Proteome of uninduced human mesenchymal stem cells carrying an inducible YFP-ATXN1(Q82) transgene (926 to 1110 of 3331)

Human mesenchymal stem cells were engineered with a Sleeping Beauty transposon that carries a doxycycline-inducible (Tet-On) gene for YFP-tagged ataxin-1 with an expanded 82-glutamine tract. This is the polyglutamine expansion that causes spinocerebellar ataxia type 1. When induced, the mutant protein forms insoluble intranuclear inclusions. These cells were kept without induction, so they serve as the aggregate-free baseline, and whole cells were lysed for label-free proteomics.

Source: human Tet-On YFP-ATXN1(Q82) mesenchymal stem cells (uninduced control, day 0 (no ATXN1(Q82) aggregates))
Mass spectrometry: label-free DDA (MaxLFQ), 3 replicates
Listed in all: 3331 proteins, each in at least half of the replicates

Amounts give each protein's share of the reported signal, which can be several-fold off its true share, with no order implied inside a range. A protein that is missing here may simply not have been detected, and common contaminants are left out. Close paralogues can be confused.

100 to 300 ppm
gene name	protein
ABCE1	ATP-binding cassette sub-family E member 1
ABCF1	ATP-binding cassette sub-family F member 1
ALDH7A1	Alpha-aminoadipic semialdehyde dehydrogenase
APRT	Adenine phosphoribosyltransferase
ARL8B	ADP-ribosylation factor-like protein 8B
ATAD3A/ATAD3C	ATPase family AAA domain-containing protein 3A
BANF1	Barrier-to-autointegration factor
CAP2	Adenylyl cyclase-associated protein 2
CPPED1	Serine/threonine-protein phosphatase CPPED1
CUL4B	Cullin-4B
ELAVL1	ELAV-like protein 1
FDPS	Farnesyl pyrophosphate synthase
FKBP7	Peptidyl-prolyl cis-trans isomerase FKBP7
GMPPA	Mannose-1-phosphate guanylyltransferase regulatory subunit alpha
GSDME	Gasdermin-E
H6PD	GDH/6PGL endoplasmic bifunctional protein
HM13	Signal peptide peptidase
HNRNPAB	Heterogeneous nuclear ribonucleoprotein A/B
HNRNPF	Heterogeneous nuclear ribonucleoprotein F
IARS2	Isoleucine--tRNA ligase, mitochondrial
ISG15	Ubiquitin-like protein ISG15
LRRC47	Leucine-rich repeat-containing protein 47
MANBA	Beta-mannosidase
NPC2	NPC intracellular cholesterol transporter 2
PABPC4	Polyadenylate-binding protein 4
PACSIN2	Protein kinase C and casein kinase substrate in neurons protein 2
PALM2AKAP2	PALM2-AKAP2 fusion protein
PAPSS1	Bifunctional 3'-phosphoadenosine 5'-phosphosulfate synthase 1
PCYOX1	Prenylcysteine oxidase 1
PDHA1	Pyruvate dehydrogenase E1 component subunit alpha, somatic form, mitochondrial
PDHB	Pyruvate dehydrogenase E1 component subunit beta, mitochondrial
PFN2	Profilin-2
PGRMC1	Membrane-associated progesterone receptor component 1
POFUT2	GDP-fucose protein O-fucosyltransferase 2
PPP1R18	Phostensin
PRPF19	Pre-mRNA-processing factor 19
PSMB7	Proteasome subunit beta type-7
PSMD4	26S proteasome non-ATPase regulatory subunit 4
PTPN1	Tyrosine-protein phosphatase non-receptor type 1
QKI	KH domain-containing RNA-binding protein QKI
RANGAP1	Ran GTPase-activating protein 1
RPS29	Small ribosomal subunit protein uS14
RTN1	Reticulon-1
SF3B1	Splicing factor 3B subunit 1
SLC25A1	Tricarboxylate transport protein, mitochondrial
SRP68	Signal recognition particle subunit SRP68
TGFBI	Transforming growth factor-beta-induced protein ig-h3
TOMM70	Mitochondrial import receptor subunit TOM70
TP53I3	Quinone oxidoreductase PIG3
UCHL3	Ubiquitin carboxyl-terminal hydrolase isozyme L3
UFM1	Ubiquitin-fold modifier 1
XPOT	Exportin-T

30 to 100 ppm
symbol	protein
ACAA1	3-ketoacyl-CoA thiolase, peroxisomal
ACAT1	Acetyl-CoA acetyltransferase, mitochondrial
ACP1	Low molecular weight phosphotyrosine protein phosphatase
ACSL3	Fatty acid CoA ligase Acsl3
ADSS2	Adenylosuccinate synthetase isozyme 2
AGPS	Alkyldihydroxyacetonephosphate synthase, peroxisomal
AIFM1	Apoptosis-inducing factor 1, mitochondrial
ALDH1L2	Mitochondrial 10-formyltetrahydrofolate dehydrogenase
ALYREF	THO complex subunit 4
AMPD2	AMP deaminase 2
AP1M1	AP-1 complex subunit mu-1
AP2A2	AP-2 complex subunit alpha-2
AP3M1	AP-3 complex subunit mu-1
ARL3	ADP-ribosylation factor-like protein 3
ARSA	Arylsulfatase A
B2M	Beta-2-microglobulin
BCAT1	Branched-chain-amino-acid aminotransferase, cytosolic
BLVRB	Flavin reductase (NADPH)
BUB3	Mitotic checkpoint protein BUB3
CAPG	Macrophage-capping protein
CAT	Catalase
CCN2	CCN family member 2
CD81	CD81 antigen
CEP170	Centrosomal protein of 170 kDa
CLTB	Clathrin light chain B
COPZ1	Coatomer subunit zeta-1
COX5A	Cytochrome c oxidase subunit 5A, mitochondrial
CPT1A	Carnitine O-palmitoyltransferase 1, liver isoform
CYB5B	Cytochrome b5 type B
CYC1	Cytochrome c1, heme protein, mitochondrial
DNAJA1	DnaJ homolog subfamily A member 1
DNAJA2	DnaJ homolog subfamily A member 2
DNAJC13	DnaJ homolog subfamily C member 13
DNAJC3	DnaJ homolog subfamily C member 3
DYNC1LI1	Cytoplasmic dynein 1 light intermediate chain 1
EDC4	Enhancer of mRNA-decapping protein 4
EFTUD2	116 kDa U5 small nuclear ribonucleoprotein component
EIF4A3	Eukaryotic initiation factor 4A-III
EIF4B	Eukaryotic translation initiation factor 4B
EIF4E	Eukaryotic translation initiation factor 4E
ELOB	Elongin-B
ENO2	Gamma-enolase
FTL	Ferritin light chain
FUBP3	Far upstream element-binding protein 3
GGH	Gamma-glutamyl hydrolase
GNB2	Guanine nucleotide-binding protein G(I)/G(S)/G(T) subunit beta-2
GOLGB1	Golgin subfamily B member 1
GPX1	Glutathione peroxidase 1
GSR	Glutathione reductase, mitochondrial
GSTK1	Glutathione S-transferase kappa 1
GSTM2	Glutathione S-transferase Mu 2
GSTM3	Glutathione S-transferase Mu 3
HEBP1	Heme-binding protein 1
HEXA	Beta-hexosaminidase subunit alpha
HLA-A	HLA class I histocompatibility antigen, A alpha chain
IDH2	Isocitrate dehydrogenase [NADP], mitochondrial
IDH3A	Isocitrate dehydrogenase [NAD] subunit alpha, mitochondrial
IGF2BP1	Insulin-like growth factor 2 mRNA-binding protein 1
INF2	Inverted formin-2
ITGA3	Integrin alpha-3
LRPAP1	Alpha-2-macroglobulin receptor-associated protein
LRRFIP1	Leucine-rich repeat flightless-interacting protein 1
LUZP1	Leucine zipper protein 1
MAN2B1	Lysosomal alpha-mannosidase
MBOAT7	Membrane-bound acylglycerophosphatidylinositol O-acyltransferase MBOAT7
MCTS1	Malignant T-cell-amplified sequence 1
MESD	LRP chaperone MESD
MFGE8	Lactadherin
MME	Neprilysin
MRPL13	Large ribosomal subunit protein uL13m
MYD88	Myeloid differentiation primary response protein MyD88
NAA15	N-alpha-acetyltransferase 15, NatA auxiliary subunit
NCKAP1	Nck-associated protein 1
NDUFA9	NADH dehydrogenase [ubiquinone] 1 alpha subcomplex subunit 9, mitochondrial
NDUFS3	NADH dehydrogenase [ubiquinone] iron-sulfur protein 3, mitochondrial
NMT1	Glycylpeptide N-tetradecanoyltransferase 1
NOP56	Nucleolar protein 56
NPTN	Neuroplastin
PARP4	Protein mono-ADP-ribosyltransferase PARP4
PBXIP1	Pre-B-cell leukemia transcription factor-interacting protein 1
PFDN2	Prefoldin subunit 2
PGM2	Phosphopentomutase
PLAA	Phospholipase A-2-activating protein
PLD3	5'-3' exonuclease PLD3
PPP1R7	Protein phosphatase 1 regulatory subunit 7
PRPS1/PRPS2	Ribose-phosphate pyrophosphokinase 1
PRRC1	Protein PRRC1
PSMB4	Proteasome subunit beta type-4
PSMD14	26S proteasome non-ATPase regulatory subunit 14
PSMD8	26S proteasome non-ATPase regulatory subunit 8
PTPN11	Tyrosine-protein phosphatase non-receptor type 11
PXDN	Peroxidasin homolog
PYCR1	Pyrroline-5-carboxylate reductase 1, mitochondrial
PYGL	Glycogen phosphorylase, liver form
RAB1B	Ras-related protein Rab-1B
RAB32	Ras-related protein Rab-32
RER1	Protein RER1
REXO2	Oligoribonuclease, mitochondrial
RO60	RNA-binding protein RO60
SCAMP3	Secretory carrier-associated membrane protein 3
SDF4	45 kDa calcium-binding protein
SEC23IP	SEC23-interacting protein
SF3B3	Splicing factor 3B subunit 3
SFXN1	Sideroflexin-1
SFXN3	Sideroflexin-3
SGSH	N-sulphoglucosamine sulphohydrolase
SH3GL1	Endophilin-A2
SKP1	S-phase kinase-associated protein 1
SLC7A5	Large neutral amino acids transporter small subunit 1
SMS	Spermine synthase
SNX1	Sorting nexin-1
SPCS2	Signal peptidase complex subunit 2
SRP72	Signal recognition particle subunit SRP72
SRPRA	Signal recognition particle receptor subunit alpha
STMN1	Stathmin
SUB1	Activated RNA polymerase II transcriptional coactivator p15
SUCLG1	Succinate--CoA ligase [ADP/GDP-forming] subunit alpha, mitochondrial
SUN2	SUN domain-containing protein 2
TARDBP	TAR DNA-binding protein 43
TAX1BP3	Tax1-binding protein 3
TGFB1I1	Transforming growth factor beta-1-induced transcript 1 protein
TM9SF2	Transmembrane 9 superfamily member 2
TRIOBP	TRIO and F-actin-binding protein
TSN	Translin
TSPO	Translocator protein
UBE2D3/UBE2D2	Ubiquitin-conjugating enzyme E2 D3
UBE2K	Ubiquitin-conjugating enzyme E2 K
UBE2M	NEDD8-conjugating enzyme Ubc12
UQCRFS1/UQCRFS1P1	Cytochrome b-c1 complex subunit Rieske, mitochondrial
VAMP3	Vesicle-associated membrane protein 3
VPS26A	Vacuolar protein sorting-associated protein 26A
VPS29	Vacuolar protein sorting-associated protein 29
XPNPEP1	Xaa-Pro aminopeptidase 1